== Arabidopsis thaliana At2g34810 – Berberine bridge enzyme-like 16 ==

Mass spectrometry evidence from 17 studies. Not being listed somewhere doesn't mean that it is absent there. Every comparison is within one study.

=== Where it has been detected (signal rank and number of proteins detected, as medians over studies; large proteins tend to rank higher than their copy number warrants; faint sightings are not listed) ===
leaf epidermis (Arabidopsis thaliana with Fusarium graminearum): rank 400 of 3600 (1 study)
leaf epidermis: rank 410 of 3700 (1 study)
shoot: rank 2400 of 6100 (2 studies, 2100 to 2700)
whole plant: rank 5600 of 10000 (1 study)

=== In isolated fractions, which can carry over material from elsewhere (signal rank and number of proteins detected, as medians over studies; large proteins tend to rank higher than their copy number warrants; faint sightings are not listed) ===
leaf, cell wall: rank 190 of 2300 (1 study)
rosette, apoplast: rank 170 of 780 (1 study)
inflorescence, nuclei-enriched extract: rank 350 of 3200 (1 study)
leaf apoplast, apoplastic fluid (Arabidopsis thaliana with Albugo laibachii): rank 480 of 2000 (1 study)

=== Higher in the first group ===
hypk-3 mutant vs wild type, in leaves of Arabidopsis thaliana plants: 2.3× (n=3)
10 mM KNO3 vs 1 mM KNO3, in Col-0 wild type, in roots of 11-day-old Arabidopsis thaliana seedlings: 1.8× (n=4)
Cvi-0 vs Col-0, imbibed seeds, polysomal fraction, in seeds of Arabidopsis thaliana accession Cvi-0 vs seeds of Arabidopsis thaliana accession Col-0: 6.2× (n=3)
72 h white light vs 0 h (etiolated), in whole seedlings of Arabidopsis thaliana Col-0 grown 3 days in the dark: 2.1× (n=3)
96 h white light vs 0 h (etiolated), in whole seedlings of Arabidopsis thaliana Col-0 grown 3 days in the dark: 2× (n=3)
150 mM NaCl for 2 days vs untreated, in Col-0, in seedlings of Arabidopsis thaliana Col-0: 2.3× (n=3)
snap33-1 mutant vs wild type, in 12-day-old Arabidopsis thaliana seedlings: 11× (n=3)

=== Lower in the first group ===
cold acclimation vs non-acclimated, in apoplastic cell wall-associated proteins extracted with CaCl2 from rosettes of Arabidopsis thaliana accession Col-0: 2.5× (n=4)
imbibed (48 h) vs after-ripened seeds, monosomal fraction, in seeds of Arabidopsis thaliana accession Cvi-0: 3.8× (n=3)

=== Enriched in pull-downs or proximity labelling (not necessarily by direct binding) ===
AtGRP7 RNA bait pull-down vs empty beads, in AtGRP7 RNA-bait pull-downs from nuclear protein extract of Arabidopsis thaliana seedlings vs empty-bead pull-downs from nuclear protein extract of Arabidopsis thaliana seedlings: 5.1× (n=4)
pri-miR159a stem-loop RNA pull-down vs empty beads, in streptavidin bead pull-downs of nucleoplasmic extracts from aerial parts of 14-day-old Arabidopsis thaliana Col-0 plants: 8.1× (n=4)
m7GTP cap pull-down vs blank agarose bead control, TuMV-infected, in m7GTP cap pull-downs from whole wild-type Col-0 Arabidopsis thaliana plants vs blank agarose bead pull-downs from whole wild-type Col-0 Arabidopsis thaliana plants: quantified only in WT TuMV cap (n=2)